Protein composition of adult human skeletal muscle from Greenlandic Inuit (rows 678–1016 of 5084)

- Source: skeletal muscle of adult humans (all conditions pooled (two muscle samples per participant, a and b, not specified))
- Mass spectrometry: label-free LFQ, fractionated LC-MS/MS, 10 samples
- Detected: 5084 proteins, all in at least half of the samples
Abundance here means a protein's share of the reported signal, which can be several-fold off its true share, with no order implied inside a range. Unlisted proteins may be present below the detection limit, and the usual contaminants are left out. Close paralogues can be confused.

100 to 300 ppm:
Gene name,Accession,Name
ANKRD24,Q8TF21,Ankyrin repeat domain-containing protein 24
APEH,P13798,Acylamino-acid-releasing enzyme
ARPC2,O15144,Actin-related protein 2/3 complex subunit 2
C3,P01024,Complement C3
CABP1,Q9NZU7,Calcium-binding protein 1
CACNA1B,Q00975,Voltage-dependent N-type calcium channel subunit alpha-1B
CAPN1,P07384,Calpain-1 catalytic subunit
CAVIN4,Q5BKX8,Caveolae-associated protein 4
CDK13,Q14004,Cyclin-dependent kinase 13
CISD1,Q9NZ45,CDGSH iron-sulfur domain-containing protein 1
COL4A2,P08572,Collagen alpha-2(IV) chain
CTSD,P07339,Cathepsin D
DAG1,Q14118,Dystroglycan 1
DDB1,Q16531,DNA damage-binding protein 1
DNAH8,Q96JB1,Dynein axonemal heavy chain 8
DNAJC30,Q96LL9,"DnaJ homolog subfamily C member 30, mitochondrial"
EI24,O14681,Etoposide-induced protein 2.4 homolog
EIF3H,O15372,Eukaryotic translation initiation factor 3 subunit H
ENDOD1,O94919,Endonuclease domain-containing 1 protein
EPHX1,P07099,Epoxide hydrolase 1
ERO1A,Q96HE7,ERO1-like protein alpha
FABP4,P15090,"Fatty acid-binding protein, adipocyte"
FUNDC2,Q9BWH2,FUN14 domain-containing protein 2
GALNTL6,Q49A17,Polypeptide N-acetylgalactosaminyltransferase-like 6
GPAA1,O43292,GPI-anchor transamidase component GPAA1
GRHPR,Q9UBQ7,Glyoxylate reductase/hydroxypyruvate reductase
GSTM3,P21266,Glutathione S-transferase Mu 3
HEXA,P06865,Beta-hexosaminidase subunit alpha
HMGB1/HMGB1P1,P09429,High mobility group protein B1
HP1BP3,Q5SSJ5,Heterochromatin protein 1-binding protein 3
HSPA5,P11021,Endoplasmic reticulum chaperone BiP
HSPB2,Q16082,Heat shock protein beta-2
IDH3A,P50213,"Isocitrate dehydrogenase [NAD] subunit alpha, mitochondrial"
IPO7,O95373,Importin-7
KMT2D,O14686,Histone-lysine N-methyltransferase 2D
KNG1,P01042,Kininogen-1
LACTB,P83111,"Serine beta-lactamase-like protein LACTB, mitochondrial"
LAMB2,P55268,Laminin subunit beta-2
MAOB,P27338,Amine oxidase [flavin-containing] B
MAP3K4,Q9Y6R4,Mitogen-activated protein kinase kinase kinase 4
MARF1,Q9Y4F3,Meiosis regulator and mRNA stability factor 1
MSL2,Q9HCI7,E3 ubiquitin-protein ligase MSL2
MT-CO3,P00414,Cytochrome c oxidase subunit 3
MYCBP2,O75592,E3 ubiquitin-protein ligase MYCBP2
NCL,P19338,Nucleolin
NDUFA13,K7EJE1,NADH dehydrogenase [ubiquinone] 1 alpha subcomplex subunit 13
NDUFB3,O43676,NADH dehydrogenase [ubiquinone] 1 beta subcomplex subunit 3
NDUFB5,O43674,"NADH dehydrogenase [ubiquinone] 1 beta subcomplex subunit 5, mitochondrial"
NDUFS8,O00217,"NADH dehydrogenase [ubiquinone] iron-sulfur protein 8, mitochondrial"
NHLRC2,Q8NBF2,NHL repeat-containing protein 2
PDLIM7,Q9NR12,PDZ and LIM domain protein 7
PEBP4,Q96S96,Phosphatidylethanolamine-binding protein 4
PHPT1,Q9NRX4,14 kDa phosphohistidine phosphatase
PPIF,P30405,"Peptidyl-prolyl cis-trans isomerase F, mitochondrial"
PRKAR2A,P13861,cAMP-dependent protein kinase type II-alpha regulatory subunit
PYGL,P06737,"Glycogen phosphorylase, liver form"
RAB3GAP2,Q9H2M9,Rab3 GTPase-activating protein non-catalytic subunit
RBM25,P49756,RNA-binding protein 25
RPL23,P62829,Large ribosomal subunit protein uL14
RPL6,Q02878,Large ribosomal subunit protein eL6
RPL7A,P62424,Large ribosomal subunit protein eL8
RPS19,P39019,Small ribosomal subunit protein eS19
RPS8,P62241,Small ribosomal subunit protein eS8
RWDD1,Q9H446,RWD domain-containing protein 1
SAMM50,Q9Y512,Sorting and assembly machinery component 50 homolog
SAR1B,Q9Y6B6,Small COPII coat GTPase SAR1B
SELENOH,Q8IZQ5,Selenoprotein H
SLC8A3,P57103,Sodium/calcium exchanger 3
SPART,Q8N0X7,Spartin
SRP54,P61011,Signal recognition particle subunit SRP54
SRSF4,Q08170,Serine/arginine-rich splicing factor 4
SSB,P05455,Lupus La protein
STARD9,Q9P2P6,StAR-related lipid transfer protein 9
STUB1,Q9UNE7,E3 ubiquitin-protein ligase CHIP
SYNGAP1,Q96PV0,Ras/Rap GTPase-activating protein SynGAP
TANC1,Q9C0D5,Protein TANC1
THUMPD1,Q9NXG2,THUMP domain-containing protein 1
TLK1/TLK2,Q9UKI8,Serine/threonine-protein kinase tousled-like 1
TMX3,Q96JJ7,Protein disulfide-isomerase TMX3
TRDN,Q13061,Triadin
UBXN1,Q04323,UBX domain-containing protein 1
UCHL5,Q9Y5K5,Ubiquitin carboxyl-terminal hydrolase isozyme L5
USP19,O94966,Ubiquitin carboxyl-terminal hydrolase 19
VPS13C,Q709C8,Intermembrane lipid transfer protein VPS13C
WDR12,Q9GZL7,Ribosome biogenesis protein WDR12
YBX3,P16989,Y-box-binding protein 3
YWHAQ,P27348,14-3-3 protein theta

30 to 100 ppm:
Gene name,Accession,Protein
ABCA12,Q86UK0,Glucosylceramide transporter ABCA12
ABCF1,Q8NE71,ATP-binding cassette sub-family F member 1
ABHD16A,O95870,Phosphatidylserine lipase ABHD16A
ACADS,P16219,"Short-chain specific acyl-CoA dehydrogenase, mitochondrial"
ADH5,P11766,Alcohol dehydrogenase class-3
AGAP2,Q99490,"Arf-GAP with GTPase, ANK repeat and PH domain-containing protein 2"
AHCTF1,Q8WYP5,Protein ELYS
AHCYL1,O43865,S-adenosylhomocysteine hydrolase-like protein 1
ALDH5A1,P51649,"Succinate-semialdehyde dehydrogenase, mitochondrial"
ANKRD2,Q9GZV1,Ankyrin repeat domain-containing protein 2
ANP32A,P39687,Acidic leucine-rich nuclear phosphoprotein 32 family member A
APC,P25054,Adenomatous polyposis coli protein
APC2,O95996,Adenomatous polyposis coli protein 2
APOOL,Q6UXV4,MICOS complex subunit MIC27
ARHGAP23,Q9P227,Rho GTPase-activating protein 23
ARHGDIA,P52565,Rho GDP-dissociation inhibitor 1
ARHGEF17,Q96PE2,Rho guanine nucleotide exchange factor 17
ARL6IP4,Q66PJ3,ADP-ribosylation factor-like protein 6-interacting protein 4
ATG16L1,Q676U5,Autophagy-related protein 16-1
ATG2A,Q2TAZ0,Autophagy-related protein 2 homolog A
ATP10B,O94823,Phospholipid-transporting ATPase VB
ATP1A1,P05023,Sodium/potassium-transporting ATPase subunit alpha-1
ATP1B1,P05026,Sodium/potassium-transporting ATPase subunit beta-1
BAD,Q92934,Bcl2-associated agonist of cell death
BAG3,O95817,BAG family molecular chaperone regulator 3
BLTP1,Q2LD37,Bridge-like lipid transfer protein family member 1
BORCS6,Q96GS4,BLOC-1-related complex subunit 6
BSG,P35613,Basigin
C4BPA,P04003,C4b-binding protein alpha chain
C4orf54,D6RIA3,Uncharacterized protein C4orf54
CACNA1A,O00555,Voltage-dependent P/Q-type calcium channel subunit alpha-1A
CACNA2D1,P54289,Voltage-dependent calcium channel subunit alpha-2/delta-1
CACNB1,Q02641,Voltage-dependent L-type calcium channel subunit beta-1
CACNG1,Q06432,Voltage-dependent calcium channel gamma-1 subunit
CALU,O43852,Calumenin
CAMK2A,Q9UQM7,Calcium/calmodulin-dependent protein kinase type II subunit alpha
CAMK2B,Q13554,Calcium/calmodulin-dependent protein kinase type II subunit beta
CAMSAP1,Q5T5Y3,Calmodulin-regulated spectrin-associated protein 1
CAND2,O75155,Cullin-associated NEDD8-dissociated protein 2
CANX,P27824,Calnexin
CAPN3,P20807,Calpain-3
CCDC9B,Q6ZUT6,Coiled-coil domain-containing protein 9B
CCM2L,Q9NUG4,Cerebral cavernous malformations 2 protein-like
CCT3,P49368,T-complex protein 1 subunit gamma
CCT4,P50991,T-complex protein 1 subunit delta
CD46,P15529,Membrane cofactor protein
CD47,Q08722,Leukocyte surface antigen CD47
CDH13,P55290,Cadherin-13
CHD4,Q14839,Chromodomain-helicase-DNA-binding protein 4
CIRBP,Q14011,Cold-inducible RNA-binding protein
CNOT1,A5YKK6,CCR4-NOT transcription complex subunit 1
CNOT11,Q9UKZ1,CCR4-NOT transcription complex subunit 11
COL11A2,P13942,Collagen alpha-2(XI) chain
COL27A1,Q8IZC6,Collagen alpha-1(XXVII) chain
COL5A1,P20908,Collagen alpha-1(V) chain
COL5A3,P25940,Collagen alpha-3(V) chain
COL6A6,A6NMZ7,Collagen alpha-6(VI) chain
COX5A,P20674,"Cytochrome c oxidase subunit 5A, mitochondrial"
COX5B,P10606,"Cytochrome c oxidase subunit 5B, mitochondrial"
COX7A2,P14406,"Cytochrome c oxidase subunit 7A2, mitochondrial"
CRYBG1,Q9Y4K1,Beta/gamma crystallin domain-containing protein 1
DARS1,P14868,"Aspartate--tRNA ligase, cytoplasmic"
DDX39B,Q13838,Spliceosome RNA helicase DDX39B
DDX3Y,O15523,ATP-dependent RNA helicase DDX3Y
DHX38,Q92620,Pre-mRNA-splicing factor ATP-dependent RNA helicase PRP16
DIAPH2,O60879,Protein diaphanous homolog 2
DNAH5,Q8TE73,Dynein axonemal heavy chain 5
DNAJB4,Q9UDY4,DnaJ homolog subfamily B member 4
DPYSL3,Q14195,Dihydropyrimidinase-related protein 3
DUSP29,Q68J44,Dual specificity phosphatase 29
DUSP3,P51452,Dual specificity protein phosphatase 3
DYNC1H1,Q14204,Cytoplasmic dynein 1 heavy chain 1
ECI2,O75521,Enoyl-CoA delta isomerase 2
EEF1A1/EEF1A1P5,P68104,Elongation factor 1-alpha 1
EEF1D,P29692,Elongation factor 1-delta
EEFSEC,P57772,Selenocysteine-specific elongation factor
EIF4G1,Q04637,Eukaryotic translation initiation factor 4 gamma 1
EIF4H,Q15056,Eukaryotic translation initiation factor 4H
EIF5B,O60841,Eukaryotic translation initiation factor 5B
ELOC,Q15369,Elongin-C
EML1,O00423,Echinoderm microtubule-associated protein-like 1
EPS15,P42566,Epidermal growth factor receptor substrate 15
ETFB,P38117,Electron transfer flavoprotein subunit beta
ETFDH,Q16134,"Electron transfer flavoprotein-ubiquinone oxidoreductase, mitochondrial"
FAM162A,Q96A26,Protein FAM162A
FBL,P22087,rRNA 2'-O-methyltransferase fibrillarin
FBN1,P35555,Fibrillin-1
FGA,P02671,Fibrinogen alpha chain
FGB,P02675,Fibrinogen beta chain
FHOD1,Q9Y613,FH1/FH2 domain-containing protein 1
FLNB,O75369,Filamin-B
FMC1/LUC7L2,Q96HJ9,Protein FMC1 homolog
FMNL1,O95466,Formin-like protein 1
FNBP1L,Q5T0N5,Formin-binding protein 1-like
FNDC1,Q4ZHG4,Fibronectin type III domain-containing protein 1
GBE1,Q04446,"1,4-alpha-glucan-branching enzyme"
GBF1,Q92538,Golgi-specific brefeldin A-resistance guanine nucleotide exchange factor 1
GLO1,Q04760,Lactoylglutathione lyase
GLS,O94925,"Glutaminase kidney isoform, mitochondrial"
GPR107,Q5VW38,Protein GPR107
GSDME,O60443,Gasdermin-E
GSK3A,P49840,Glycogen synthase kinase-3 alpha
H1-10,Q92522,Histone H1.10
H6PD,O95479,GDH/6PGL endoplasmic bifunctional protein
HACD1,B0YJ81,Very-long-chain (3R)-3-hydroxyacyl-CoA dehydratase 1
HDC,P19113,Histidine decarboxylase
HERC5,Q9UII4,E3 ISG15--protein ligase HERC5
HINT2,Q9BX68,Adenosine 5'-monophosphoramidase HINT2
HK1,P19367,Hexokinase-1
HNRNPA2B1,P22626,Heterogeneous nuclear ribonucleoproteins A2/B1
HNRNPD,Q14103,Heterogeneous nuclear ribonucleoprotein D0
HSD17B4,P51659,Peroxisomal multifunctional enzyme type 2
HTT,P42858,Huntingtin
HYOU1,Q9Y4L1,Hypoxia up-regulated protein 1
ICAM1,P05362,Intercellular adhesion molecule 1
IDI2,Q9BXS1,Isopentenyl-diphosphate delta-isomerase 2
IGF2R,P11717,Cation-independent mannose-6-phosphate receptor
IGHA1,P01876,Immunoglobulin heavy constant alpha 1
IGHG3,P01860,Immunoglobulin heavy constant gamma 3
ITGA5,P08648,Integrin alpha-5
JSRP1,Q96MG2,Junctional sarcoplasmic reticulum protein 1
LMNB2,Q03252,Lamin-B2
LMOD3,Q0VAK6,Leiomodin-3
LRFN2,Q9ULH4,Leucine-rich repeat and fibronectin type-III domain-containing protein 2
LRP1,Q07954,Prolow-density lipoprotein receptor-related protein 1
LRRC39,Q96DD0,Leucine-rich repeat-containing protein 39
LRRC59,Q96AG4,Leucine-rich repeat-containing protein 59
LSM11,P83369,U7 snRNA-associated Sm-like protein LSm11
LTBP2,Q14767,Latent-transforming growth factor beta-binding protein 2
LTF,P02788,Lactotransferrin
LTN1,O94822,E3 ubiquitin-protein ligase listerin
LUM,P51884,Lumican
MACF1,H3BQK9,Microtubule actin crosslinking factor 1
MACROH2A1,O75367,Core histone macro-H2A.1
MAP3K1,Q13233,Mitogen-activated protein kinase kinase kinase 1
MAP3K19,Q56UN5,Mitogen-activated protein kinase kinase kinase 19
MAP4,E7EVA0,Microtubule-associated protein
MCTS1/MCTS2,Q9ULC4,Malignant T-cell-amplified sequence 1
MGST2,Q99735,Microsomal glutathione S-transferase 2
MICALL2,Q8IY33,MICAL-like protein 2
MIF,P14174,Macrophage migration inhibitory factor
MINK1,Q8N4C8,Misshapen-like kinase 1
MRPL2,Q5T653,Large ribosomal subunit protein uL2m
MSH6,P52701,DNA mismatch repair protein Msh6
MT-CO1,P00395,Cytochrome c oxidase subunit 1
MT-ND5,P03915,NADH-ubiquinone oxidoreductase chain 5
MTCH2,Q9Y6C9,Mitochondrial carrier homolog 2
MTRR,Q9UBK8,Methionine synthase reductase
MYBPC3,Q14896,"Myosin-binding protein C, cardiac-type"
MYO18A,Q92614,Unconventional myosin-XVIIIa
NAP1L4,Q99733,Nucleosome assembly protein 1-like 4
NDUFA10,O95299,"NADH dehydrogenase [ubiquinone] 1 alpha subcomplex subunit 10, mitochondrial"
NDUFB10,O96000,NADH dehydrogenase [ubiquinone] 1 beta subcomplex subunit 10
NIPSNAP3B,Q9BS92,Protein NipSnap homolog 3B
NMT1,P30419,Glycylpeptide N-tetradecanoyltransferase 1
NPHS1,O60500,Nephrin
NT5C3A,Q9H0P0,Cytosolic 5'-nucleotidase 3A
NUDT16L1,Q9BRJ7,Tudor-interacting repair regulator protein
NUP205,Q92621,Nuclear pore complex protein Nup205
OPLAH,O14841,5-oxoprolinase
ORM1,P02763,Alpha-1-acid glycoprotein 1
PABPC4,Q13310,Polyadenylate-binding protein 4
PDP1,Q9P0J1,"[Pyruvate dehydrogenase [acetyl-transferring]]-phosphatase 1, mitochondrial"
PEAK1,Q9H792,Inactive tyrosine-protein kinase PEAK1
PERM1,Q5SV97,PGC-1 and ERR-induced regulator in muscle protein 1
PGLS,O95336,6-phosphogluconolactonase
PGP,A6NDG6,Glycerol-3-phosphate phosphatase
PHKA1,P46020,"Phosphorylase b kinase regulatory subunit alpha, skeletal muscle isoform"
PHKB,Q93100,Phosphorylase b kinase regulatory subunit beta
PI4KA,P42356,Phosphatidylinositol 4-kinase alpha
PKN2,Q16513,Serine/threonine-protein kinase N2
PLIN3,O60664,Perilipin-3
PPP1R26,Q5T8A7,Protein phosphatase 1 regulatory subunit 26
PPP2CA,P67775,Serine/threonine-protein phosphatase 2A catalytic subunit alpha isoform
PPP2R1A,P30153,Serine/threonine-protein phosphatase 2A 65 kDa regulatory subunit A alpha isoform
PRKAG1,P54619,5'-AMP-activated protein kinase subunit gamma-1
PRKDC,P78527,DNA-dependent protein kinase catalytic subunit
PSMA4,P25789,Proteasome subunit alpha type-4
PSMA5,P28066,Proteasome subunit alpha type-5
PSMA7,O14818,Proteasome subunit alpha type-7
PSMB3,P49720,Proteasome subunit beta type-3
PSMB4,P28070,Proteasome subunit beta type-4
PSMD13,Q9UNM6,26S proteasome non-ATPase regulatory subunit 13
RAB11B/RAB11A,Q15907,Ras-related protein Rab-11B
RAB12,Q6IQ22,Ras-related protein Rab-12
RAB6A/RAB6B,P20340,Ras-related protein Rab-6A
RAC1/RAC3,P63000,Ras-related C3 botulinum toxin substrate 1
RAD23B,P54727,UV excision repair protein RAD23 homolog B
RAN,P62826,GTP-binding nuclear protein Ran
RASA1,P20936,Ras GTPase-activating protein 1
RCC1,P18754,Regulator of chromosome condensation
ROCK2,O75116,Rho-associated protein kinase 2
RPL13,P26373,Large ribosomal subunit protein eL13
RPL18,Q07020,Large ribosomal subunit protein eL18
RPS16,P62249,Small ribosomal subunit protein uS9
RPS25,P62851,Small ribosomal subunit protein eS25
SAFB,Q15424,Scaffold attachment factor B1
SAMD4A,Q9UPU9,Protein Smaug homolog 1
SERPINB6,P35237,Serpin B6
SFSWAP,Q12872,"Splicing factor, suppressor of white-apricot homolog"
SFXN4,Q6P4A7,Sideroflexin-4
SGCA,Q16586,Alpha-sarcoglycan
SGCD,Q92629,Delta-sarcoglycan
SGCG,Q13326,Gamma-sarcoglycan
SH3GL1,Q99961,Endophilin-A2
SH3RF1,Q7Z6J0,E3 ubiquitin-protein ligase SH3RF1
SKIC2,Q15477,Superkiller complex protein 2
SLAIN2,Q9P270,SLAIN motif-containing protein 2
SLC44A2,Q8IWA5,Choline transporter-like protein 2
SMCHD1,A6NHR9,Structural maintenance of chromosomes flexible hinge domain-containing protein 1
SMG8,Q8ND04,Nonsense-mediated mRNA decay factor SMG8
SORBS2,O94875,Sorbin and SH3 domain-containing protein 2
SOWAHC,Q53LP3,Ankyrin repeat domain-containing protein SOWAHC
SPTB,P11277,"Spectrin beta chain, erythrocytic"
SPTBN1,Q01082,"Spectrin beta chain, non-erythrocytic 1"
SRPRA,P08240,Signal recognition particle receptor subunit alpha
SRRM2,Q9UQ35,Serine/arginine repetitive matrix protein 2
ST13/ST13P5/ST13P4,P50502,Hsc70-interacting protein
STBD1,O95210,Starch-binding domain-containing protein 1
STIP1,P31948,Stress-induced-phosphoprotein 1
SUPT6H,Q7KZ85,Transcription elongation factor SPT6
SYNPO,Q8N3V7,Synaptopodin
TAF6,P49848,Transcription initiation factor TFIID subunit 6
TALDO1,P37837,Transaldolase
TBCB,Q99426,Tubulin-folding cofactor B
TECR,Q9NZ01,Very-long-chain enoyl-CoA reductase
TFEB,P19484,Transcription factor EB
TLN1,Q9Y490,Talin-1
TLN2,Q9Y4G6,Talin-2
TMEM11,P17152,"Transmembrane protein 11, mitochondrial"
TMEM192,Q8IY95,Transmembrane protein 192
TMEM38A,Q9H6F2,Trimeric intracellular cation channel type A
TOM1,O60784,Target of Myb1 membrane trafficking protein
TRA2B,P62995,Transformer-2 protein homolog beta
TRANK1,O15050,TPR and ankyrin repeat-containing protein 1
TSN,Q15631,Translin
TTC6,G3V3A5,Tetratricopeptide repeat domain 6
UBAP2L,Q14157,Ubiquitin-associated protein 2-like
UBE2D3/UBE2D2,P61077,Ubiquitin-conjugating enzyme E2 D3
UFM1,P61960,Ubiquitin-fold modifier 1
UQCRB,P14927,Cytochrome b-c1 complex subunit 7
UQCRQ,O14949,Cytochrome b-c1 complex subunit 8
USP5,P45974,Ubiquitin carboxyl-terminal hydrolase 5
VEGFA,P15692,"Vascular endothelial growth factor A, long form"
VPS13D,Q5THJ4,Intermembrane lipid transfer protein VPS13D
VPS16,Q9H269,Vacuolar protein sorting-associated protein 16 homolog
VRK1,Q99986,Serine/threonine-protein kinase VRK1
VWA8,A3KMH1,von Willebrand factor A domain-containing protein 8
WDR87,Q6ZQQ6,WD repeat-containing protein 87
XPNPEP1,Q9NQW7,Xaa-Pro aminopeptidase 1
XRCC6,P12956,X-ray repair cross-complementing protein 6
ZNF837,Q96EG3,Zinc finger protein 837